# Cecal metabolites in cefoperazone-treated mice 30 hours after Clostridioides difficile challenge compared with before challenge

Antibiotic-treated C57BL/6 mice were compared before and 30 hours after oral challenge with spores of the toxigenic C. difficile strain VPI 10463. In this model, clinical disease driven by the toxins TcdA and TcdB develops around this time. C. difficile ferments amino acids through Stickland reactions, and it is one of the few gut bacteria that convert tyrosine-derived 4-hydroxyphenylacetate to p-cresol.

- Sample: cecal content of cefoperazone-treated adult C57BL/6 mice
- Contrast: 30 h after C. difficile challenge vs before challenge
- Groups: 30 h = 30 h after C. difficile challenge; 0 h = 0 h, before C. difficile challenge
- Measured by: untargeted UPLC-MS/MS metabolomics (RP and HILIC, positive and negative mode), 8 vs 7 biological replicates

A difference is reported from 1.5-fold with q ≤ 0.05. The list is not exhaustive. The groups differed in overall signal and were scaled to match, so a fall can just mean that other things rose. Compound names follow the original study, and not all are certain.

Of 622 compounds compared, 190 were higher and 182 lower in “30 h” than in “0 h”.

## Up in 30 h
p-Cresol sulfate: 130-fold, 8/8 agree; 5-Aminovaleric acid: 79-fold, 8/8 agree; 3-Hydroxyhexanoic acid: 40-fold, 8/8 agree; Isovaleric acid: 33-fold, 8/8 agree; p-Cresol glucuronide: 18-fold, 8/8 agree; Isocaproic acid: 17-fold, 7/8 agree; Phenylacetylglycine: 16-fold, 8/8 agree; SM 42:3;O2: 16-fold, 8/8 agree; 2-Hydroxybutyric acid or 2-Hydroxyisobutyric acid: 16-fold, 8/8 agree; Indoleacetic acid: 13-fold, 8/8 agree; 2-Aminobutyric acid: 13-fold, 8/8 agree; Uridine: 12-fold, 8/8 agree; Phenylpyruvic acid: 12-fold, 8/8 agree; Xanthine: 12-fold, 8/8 agree; Ornithine: 12-fold, 8/8 agree; LPE P-18:1: 11-fold, 8/8 agree; Fumaric acid: 11-fold, 8/8 agree; Arachidonic acid: 11-fold, 8/8 agree; Phenylacetic acid: 11-fold, 8/8 agree; DHA: 10-fold, 8/8 agree; CAR 4:0: 10-fold, 7/8 agree; SM 18:1;O2/24:1 or SM 18:2;O2/24:0: 10-fold, 8/8 agree; Dimethylglycine: 9.8-fold, 8/8 agree; Urea: 9.4-fold, 7/8 agree; CMP: 8.9-fold, 8/8 agree; SM 18:2;O2/16:0 or SM 18:1;O2/16:1: 8.8-fold, 8/8 agree; 4-Hydroxyphenylpyruvic acid: 8.5-fold, 8/8 agree.
Riboflavin: 8.4-fold, 8/8 agree; LPG 16:0: 8.3-fold, 8/8 agree; 10-Hydroxystearic acid: 8.1-fold, 8/8 agree; 2-Hydroxyglutaric acid: 7.7-fold, 8/8 agree; Ergothioneine: 7.6-fold, 8/8 agree; 4-Vinylphenol sulfate: 7.5-fold, 8/8 agree; Methylphosphate: 7.5-fold, 8/8 agree; Pyridoxamine: 7.4-fold, 8/8 agree; EPA: 7.3-fold, 8/8 agree; 3-Methyl-2-oxopentanoic acid: 7-fold, 8/8 agree; FA 20:3: 7-fold, 8/8 agree; Diaminopimelic acid: 6.9-fold, 8/8 agree; Malic acid: 6.6-fold, 8/8 agree; LPC P-16:0: 6.5-fold, 8/8 agree; Succinic acid: 6.4-fold, 8/8 agree; 4-Methyl-2-oxopentanoic acid: 6.3-fold, 8/8 agree; LPC 16:1: 6-fold, 8/8 agree; CAR 6:0: 5.9-fold, 7/8 agree; gamma-Glutamylglutamine: 5.9-fold, 7/8 agree; Linoleic acid: 5.3-fold, 8/8 agree; Oxalic acid: 5.2-fold, 8/8 agree; MG 20:5: 5.2-fold, 7/8 agree; Uracil: 5-fold, 8/8 agree; Palmitoleic acid: 5-fold, 8/8 agree; Ethylmalonic acid: 4.9-fold, 8/8 agree; 4-Hydroxyphenylacetic acid: 4.6-fold, 8/8 agree; gamma-Glutamyltryptophan: 4.6-fold, 7/8 agree.
Sulfate: 4.6-fold, 8/8 agree; FA 22:5: 4.6-fold, 8/8 agree; FA 18:3: 4.5-fold, 8/8 agree; Xanthosine: 4.5-fold, 8/8 agree; MG 20:4: 4.4-fold, 8/8 agree; LPE 18:1: 4.3-fold, 8/8 agree; 1,5-Anhydroglucitol: 4.3-fold, 8/8 agree; FA 17:1: 4.3-fold, 8/8 agree; LPE P-16:0: 4.2-fold, 8/8 agree; Apigenin: 4.2-fold, 8/8 agree; LPS 18:0: 4.2-fold, 8/8 agree; SM 35:1;O2: 4.1-fold, 8/8 agree; AMP: 4.1-fold, 7/8 agree; N1-Acetylspermine: 4-fold, 8/8 agree; LPA 16:0: 4-fold, 8/8 agree; LPE P-18:0: 3.9-fold, 8/8 agree; Chrysoeriol: 3.9-fold, 8/8 agree; PC P-16:0/18:2: 3.8-fold, 8/8 agree; SM 18:1;O2/14:0 or SM 16:1;O2/16:0: 3.8-fold, 8/8 agree; Imidazoleacetic acid: 3.7-fold, 7/8 agree; LPI 18:0: 3.7-fold, 8/8 agree; PC P-16:0/18:1: 3.7-fold, 8/8 agree; LPC 18:0: 3.7-fold, 8/8 agree; gamma-Glutamylvaline: 3.6-fold, 7/8 agree; PC 16:0/16:1: 3.6-fold, 8/8 agree; Isovalerylcarnitine: 3.5-fold, 7/8 agree; CAR 18:2: 3.5-fold, 7/8 agree.
CAR 18:1: 3.3-fold, 8/8 agree; Glycerophosphocholine: 3.3-fold, 7/8 agree; PC 18:0/18:1: 3.3-fold, 8/8 agree; 3-Ureidopropionic acid: 3.2-fold, 8/8 agree; Methyl indole-3-acetate: 3.2-fold, 7/8 agree; 12-HETE: 3.1-fold, 8/8 agree; PC P-16:0/20:4: 3.1-fold, 8/8 agree; Genistein: 3.1-fold, 8/8 agree; N-delta-Acetylornithine: 3.1-fold, 8/8 agree; gamma-Glutamyltyrosine: 3-fold, 7/8 agree; Pseudouridine: 3-fold, 7/8 agree; PC 16:0/18:1: 3-fold, 8/8 agree; Oleic acid or Vaccenic acid: 3-fold, 8/8 agree; Isobutyrylcarnitine: 2.9-fold, 7/8 agree; LPC 16:0: 2.9-fold, 8/8 agree; N-Oleoyltaurine: 2.9-fold, 6/8 agree; SM 34:1;O2: 2.9-fold, 8/8 agree; 1-Methylhistidine: 2.8-fold, 8/8 agree; Glutaric acid: 2.8-fold, 8/8 agree; 3-Methyl-2-oxobutanoic acid: 2.8-fold, 8/8 agree; Methylsuccinic acid: 2.8-fold, 8/8 agree; 3-Hydroxy-3-methylglutaric acid: 2.7-fold, 8/8 agree; gamma-Glutamylmethionine: 2.7-fold, 6/8 agree; LPG 18:0: 2.7-fold, 8/8 agree; PE 16:0/18:1: 2.7-fold, 7/8 agree; LPA 18:0: 2.7-fold, 8/8 agree; SM 38:1;O2: 2.7-fold, 8/8 agree.
FA 20:2: 2.7-fold, 8/8 agree; CAR 18:0: 2.6-fold, 8/8 agree; Glycerophosphoethanolamine: 2.6-fold, 7/8 agree; CAR 16:0: 2.6-fold, 8/8 agree; Cytidine: 2.5-fold, 8/8 agree; Adenine: 2.5-fold, 8/8 agree; PE P-18:0/18:2: 2.5-fold, 7/8 agree; Palmitoylcholine: 2.5-fold, 8/8 agree; Valeric acid: 2.4-fold, 7/8 agree; N-Acetylaspartic acid: 2.4-fold, 7/8 agree; Afromosin: 2.4-fold, 7/8 agree; beta-Guanidinopropionic acid: 2.4-fold, 8/8 agree; FA 22:2: 2.4-fold, 8/8 agree; Pantothenic acid: 2.3-fold, 8/8 agree; FA 22:4: 2.3-fold, 7/8 agree; PC 16:0_18:3: 2.3-fold, 6/8 agree; Glycerophosphoinositol: 2.3-fold, 8/8 agree; Stearidonic acid: 2.3-fold, 8/8 agree; Stachydrine: 2.3-fold, 8/8 agree; MG 14:0: 2.3-fold, 6/8 agree; SM 18:1;O2/18:0: 2.3-fold, 8/8 agree; LPC 24:0: 2.3-fold, 8/8 agree; LPC 18:3: 2.2-fold, 8/8 agree; PE P-18:0/20:4: 2.2-fold, 7/8 agree; Taurine: 2.2-fold, 8/8 agree; Glycerol 3-phosphate: 2.2-fold, 7/8 agree; Oleoylcholine: 2.2-fold, 7/8 agree.
LPE 16:0: 2.2-fold, 8/8 agree; 4-Methylthio-2-oxobutanoic acid: 2.2-fold, 7/8 agree; Linoleoyl ethanolamide: 2.2-fold, 8/8 agree; FA 20:1: 2.1-fold, 8/8 agree; PE P-16:0/18:2: 2.1-fold, 7/8 agree; Methyl glucopyranoside: 2.1-fold, 8/8 agree; Aconitic acid: 2.1-fold, 8/8 agree; LPI 16:0: 2.1-fold, 8/8 agree; MG 22:6: 2.1-fold, 8/8 agree; Phosphate: 2.1-fold, 8/8 agree; MG 20:3: 2.1-fold, 7/8 agree; LPE 18:0: 2.1-fold, 6/8 agree; FA 22:1: 2.1-fold, 8/8 agree; PC 18:0_18:0: 2.1-fold, 8/8 agree; LPC 18:1: 2-fold, 8/8 agree; Deoxycarnitine: 2-fold, 8/8 agree; FA 17:0: 2-fold, 8/8 agree; PE P-16:0/20:4: 2-fold, 7/8 agree; Oleoyl ethanolamide: 2-fold, 8/8 agree; MGDG 16:0_18:2: 2-fold, 8/8 agree; Putrescine: 2-fold, 8/8 agree; 3-Hydroxybutyric acid: 2-fold, 8/8 agree; PE 18:0/18:1: 2-fold, 6/8 agree; Butyrylglycine: 2-fold, 6/8 agree; PE P-16:0/18:1: 1.9-fold, 7/8 agree; MG 18:1: 1.9-fold, 8/8 agree; Spermidine: 1.9-fold, 8/8 agree.
SM 18:0;O2/16:0: 1.9-fold, 8/8 agree; Stearoyl ethanolamide: 1.8-fold, 8/8 agree; Tetradecanedioic acid: 1.8-fold, 7/8 agree; Myristic acid: 1.8-fold, 8/8 agree; MG 16:0: 1.8-fold, 8/8 agree; Behenic acid: 1.8-fold, 8/8 agree; Betaine: 1.7-fold, 8/8 agree; Palmitoyl ethanolamide: 1.7-fold, 8/8 agree; Citrulline: 1.7-fold, 8/8 agree; Benzoic acid: 1.7-fold, 8/8 agree; Hexadecanedioic acid: 1.7-fold, 8/8 agree; Palmitic acid: 1.7-fold, 8/8 agree; Pyroglutamine: 1.7-fold, 8/8 agree; Nonadecanoic acid: 1.7-fold, 8/8 agree; Cer 18:1;O2/18:0: 1.7-fold, 8/8 agree; N6-Acetyllysine: 1.7-fold, 8/8 agree; Lysine: 1.7-fold, 7/8 agree; gamma-Glutamylhistidine: 1.7-fold, 7/8 agree; Homocitrulline: 1.7-fold, 7/8 agree; Trigonelline: 1.7-fold, 7/8 agree; 17-Methylstearic acid: 1.7-fold, 8/8 agree; Guanidoacetic acid: 1.7-fold, 8/8 agree; PE P-18:1/18:1: 1.6-fold, 7/8 agree; Salicylic acid: 1.6-fold, 8/8 agree; FA 20:0: 1.6-fold, 8/8 agree; 3-Hydroxyoctanoic acid: 1.6-fold, 7/8 agree; Nervonic acid: 1.5-fold, 8/8 agree.
2-Hydroxystearic acid: 1.5-fold, 8/8 agree.

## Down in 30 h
Mannitol or Sorbitol: 310-fold, 8/8 agree; Pro-Hyp-Pro: 45-fold, 8/8 agree; N-Acetylthreonine: 29-fold, 8/8 agree; gamma-Glutamylisoleucine: 23-fold, 8/8 agree; N-Acetylglucosaminylasparagine: 21-fold, 7/8 agree; 3-Deoxy-D-manno-octulosonic acid: 21-fold, 8/8 agree; Trimethylamine N-oxide: 19-fold, 7/8 agree; N-Acetylvaline: 19-fold, 8/8 agree; Arabonic acid or Xylonic acid: 15-fold, 8/8 agree; N-Acetylserine: 15-fold, 8/8 agree.
Vanillin sulfate: 15-fold, 8/8 agree; Raffinose: 14-fold, 8/8 agree; N-Acetylalanine: 14-fold, 8/8 agree; trans-4-Hydroxyproline: 13-fold, 8/8 agree; Threonic acid: 13-fold, 8/8 agree; N-Acetylmethionine: 12-fold, 8/8 agree; 8-Hydroxyguanine: 12-fold, 8/8 agree; Pyruvic acid: 12-fold, 8/8 agree; N-Acetylisoleucine: 12-fold, 8/8 agree; N6,N6-Dimethyladenosine: 11-fold, 8/8 agree.
Isobutyrylglycine: 11-fold, 8/8 agree; Maltotetraose: 9.8-fold, 8/8 agree; Taurohyodeoxycholic acid: 9.5-fold, 8/8 agree; Fructose: 9.3-fold, 8/8 agree; Succinylcarnitine: 8.9-fold, 8/8 agree; 2-Ketogluconic acid: 8.7-fold, 8/8 agree; Sucrose: 8.5-fold, 8/8 agree; Taurocholic acid: 8.4-fold, 8/8 agree; Ribulose or Xylulose: 8.1-fold, 8/8 agree; Maltopentaose: 8.1-fold, 8/8 agree.
Quinolinic acid: 7.5-fold, 8/8 agree; Galactaric acid: 7.4-fold, 8/8 agree; Isocitric lactone: 7.3-fold, 8/8 agree; N-Acetylmethionine sulfoxide: 7.2-fold, 8/8 agree; Urocanic acid: 7-fold, 8/8 agree; 1-Methylguanine: 6.9-fold, 8/8 agree; Tauromuricholic acid: 6.9-fold, 8/8 agree; 1-Kestose: 6.8-fold, 8/8 agree; Ferulylglycine: 6.6-fold, 8/8 agree; Lactic acid: 6.5-fold, 8/8 agree.
Maltotriose: 6.5-fold, 8/8 agree; Maltose: 6.4-fold, 8/8 agree; N-Acetylleucine: 6.3-fold, 8/8 agree; N6-Carbamoylthreonyladenosine: 6.3-fold, 8/8 agree; N-Acetyl-3-methylhistidine: 6.1-fold, 8/8 agree; Biliverdin: 6.1-fold, 8/8 agree; Taurochenodeoxycholic acid: 6.1-fold, 8/8 agree; S-Sulfocysteine: 6-fold, 8/8 agree; Taurochenodeoxycholic acid sulfate: 5.9-fold, 8/8 agree; Glutarylcarnitine: 5.9-fold, 8/8 agree.
N-Acetylputrescine: 5.9-fold, 7/8 agree; Cysteine: 5.8-fold, 8/8 agree; 4-Pyridoxic acid: 5.7-fold, 8/8 agree; Prolylglycine: 5.7-fold, 8/8 agree; Nicotianamine: 5.6-fold, 8/8 agree; Glucuronic acid: 5.5-fold, 8/8 agree; N-Acetylcysteine: 5.4-fold, 8/8 agree; 2-Hydroxyisocaproic acid: 5.3-fold, 8/8 agree; Orotic acid: 5.3-fold, 8/8 agree; Mevalonic acid: 5.3-fold, 8/8 agree.
N-Methylglutamic acid: 5.3-fold, 8/8 agree; Deoxycytidine: 5.2-fold, 8/8 agree; N-Acetylarginine: 5.2-fold, 8/8 agree; N-Formylmethionine: 5.2-fold, 8/8 agree; 2-Ketogulonic acid: 5.2-fold, 7/8 agree; N-Acetylglutamine: 5-fold, 8/8 agree; 4-Hydroxyhippuric acid: 5-fold, 8/8 agree; 7-Methylguanine: 4.9-fold, 8/8 agree; N-Acetyl-1-methylhistidine: 4.9-fold, 8/8 agree; 1-(3-Aminopropyl)-2-pyrrolidone: 4.9-fold, 8/8 agree.
2-Hydroxy-3-methylvaleric acid: 4.8-fold, 8/8 agree; Gulonic acid: 4.8-fold, 8/8 agree; N-Acetylcarnosine: 4.7-fold, 8/8 agree; Pyridoxine: 4.7-fold, 7/8 agree; Carboxyethyl-GABA: 4.6-fold, 8/8 agree; 3'-Sialyllactose: 4.5-fold, 8/8 agree; Threonine: 4.5-fold, 8/8 agree; Ferulic acid 4-sulfate: 4.5-fold, 8/8 agree; Pheophorbide A: 4.5-fold, 8/8 agree; Xylose: 4.5-fold, 8/8 agree.
N-Acetyltaurine: 4.4-fold, 8/8 agree; Saccharopine: 4.4-fold, 8/8 agree; 3-Phosphoglyceric acid: 4.4-fold, 8/8 agree; Tauroursodeoxycholic acid: 4.4-fold, 8/8 agree; Gluconic acid: 4.4-fold, 8/8 agree; gamma-Glutamylcysteine: 4.3-fold, 8/8 agree; Proline: 4.2-fold, 8/8 agree; Nicotinic acid riboside: 4.2-fold, 8/8 agree; Pinitol: 4.2-fold, 8/8 agree; 4-Hydroxycinnamic acid sulfate: 4.2-fold, 8/8 agree.
Creatinine: 4.2-fold, 8/8 agree; 3-Dehydrocholic acid: 4.1-fold, 8/8 agree; Arabitol or Xylitol: 4.1-fold, 8/8 agree; Naringenin 7-glucuronide: 4-fold, 8/8 agree; N-Acetylaspartylglutamic acid: 4-fold, 8/8 agree; Cysteinesulfinic acid: 4-fold, 8/8 agree; N-Acetylneuraminic acid: 4-fold, 8/8 agree; 5-Methyl-2'-deoxycytidine: 3.9-fold, 8/8 agree; Lactobionic acid: 3.8-fold, 8/8 agree; Ribonic acid: 3.8-fold, 8/8 agree.
Orotidine: 3.8-fold, 8/8 agree; gamma-Glutamyl-epsilon-lysine: 3.8-fold, 8/8 agree; gamma-Glutamylglycine: 3.7-fold, 8/8 agree; Glucaric acid: 3.7-fold, 7/8 agree; Citraconic acid or Glutaconic acid: 3.7-fold, 8/8 agree; Quinic acid: 3.7-fold, 8/8 agree; Xanthurenic acid: 3.6-fold, 8/8 agree; Mevalonolactone: 3.6-fold, 8/8 agree; Gentisic acid: 3.6-fold, 7/8 agree; Erythritol: 3.5-fold, 8/8 agree.
Cholic acid: 3.5-fold, 7/8 agree; cis-Urocanic acid: 3.5-fold, 7/8 agree; Isomaltose: 3.4-fold, 8/8 agree; CAR 8:0;DC: 3.4-fold, 8/8 agree; Guanine: 3.4-fold, 7/8 agree; N-Acetylasparagine: 3.4-fold, 8/8 agree; Isovalerylglycine: 3.3-fold, 8/8 agree; N-Acetylproline: 3.3-fold, 8/8 agree; 2-Hydroxyisovaleric acid: 3.3-fold, 8/8 agree; Cystathionine: 3.2-fold, 8/8 agree.
O-Methyltyrosine: 3.2-fold, 8/8 agree; Glucose: 3.2-fold, 8/8 agree; Phytosphingosine: 3.1-fold, 8/8 agree; Caffeic acid sulfate: 3.1-fold, 8/8 agree; N-Methyl-GABA: 3-fold, 8/8 agree; Cysteic acid: 3-fold, 8/8 agree; Erythronic acid: 3-fold, 8/8 agree; Guanidinosuccinic acid: 2.9-fold, 8/8 agree; Glyceric acid: 2.9-fold, 7/8 agree; Arabinose: 2.9-fold, 7/8 agree.
3-Hydroxypropylmercapturic acid: 2.9-fold, 8/8 agree; Coumaroylquinic acid: 2.9-fold, 8/8 agree; Histamine: 2.9-fold, 8/8 agree; Suberic acid: 2.9-fold, 8/8 agree; DG 16:0_18:1: 2.8-fold, 6/8 agree; Malonic acid: 2.8-fold, 8/8 agree; Thioproline: 2.8-fold, 8/8 agree; DGDG 18:2/18:2: 2.7-fold, 7/8 agree; myo-Inositol: 2.7-fold, 7/8 agree; Succinimide: 2.7-fold, 8/8 agree.
Argininosuccinic acid: 2.7-fold, 8/8 agree; N-Acetylhistamine: 2.6-fold, 7/8 agree; Formiminoglutamic acid: 2.5-fold, 7/8 agree; 1-Methyladenine: 2.5-fold, 8/8 agree; Azelaic acid: 2.5-fold, 8/8 agree; 2-Aminoadipic acid: 2.5-fold, 8/8 agree; N-Acetylhistidine: 2.5-fold, 8/8 agree; 2-Keto-3-deoxygluconic acid: 2.4-fold, 7/8 agree; Phenyllactic acid: 2.4-fold, 8/8 agree; Serotonin: 2.4-fold, 8/8 agree.
Tricarballylic acid: 2.4-fold, 7/8 agree; beta-Citrylglutamic acid: 2.4-fold, 8/8 agree; Carnosine: 2.4-fold, 8/8 agree; 2-Oxindole-3-acetic acid: 2.4-fold, 7/8 agree; N6-Succinyladenosine: 2.3-fold, 8/8 agree; Indolelactic acid: 2.3-fold, 7/8 agree; Cysteinylglycine: 2.3-fold, 8/8 agree; Pyrraline: 2.3-fold, 8/8 agree; 1-Methylnicotinamide: 2.2-fold, 8/8 agree; FA 7:0: 2.2-fold, 8/8 agree.
Feruloylputrescine: 2.2-fold, 8/8 agree; Galactonic acid: 2.2-fold, 8/8 agree; N6-Carboxymethyllysine: 2.2-fold, 8/8 agree; N-Acetyltryptophan: 2.2-fold, 7/8 agree; N2-Acetyllysine: 2.2-fold, 8/8 agree; Tartaric acid: 2.2-fold, 7/8 agree; Allantoin: 2.2-fold, 8/8 agree; 3-Hydroxysebacic acid: 2.1-fold, 8/8 agree; N-Formylphenylalanine: 2.1-fold, 8/8 agree; Anserine: 2.1-fold, 8/8 agree.
N-Acetylphenylalanine: 2.1-fold, 8/8 agree; 3-Carboxyadipic acid: 2-fold, 8/8 agree; Methylguanidine: 2-fold, 8/8 agree; Glycine: 2-fold, 8/8 agree; Daidzein sulfate: 2-fold, 8/8 agree; 4-Hydroxycinnamic acid: 1.9-fold, 8/8 agree; Maleic acid: 1.9-fold, 8/8 agree; O-Sulfotyrosine: 1.9-fold, 7/8 agree; DG 16:0_18:3: 1.8-fold, 7/8 agree; N-Acetylcitrulline: 1.8-fold, 8/8 agree.
N-Acetyltyrosine: 1.8-fold, 7/8 agree; Picolinic acid: 1.8-fold, 8/8 agree.

Conjugated p-cresol (sulfate and glucuronide) is among the largest increases, together with leucine fermentation products such as isovaleric and isocaproic acid, and 5-aminovaleric acid. Sugars, sugar alcohols, N-acetylated amino acids and taurine-conjugated bile acids are lower. Sphingomyelins, arachidonic acid, DHA and other membrane lipids rise, which probably reflects host tissue damage and inflammation at disease onset as well as microbial activity.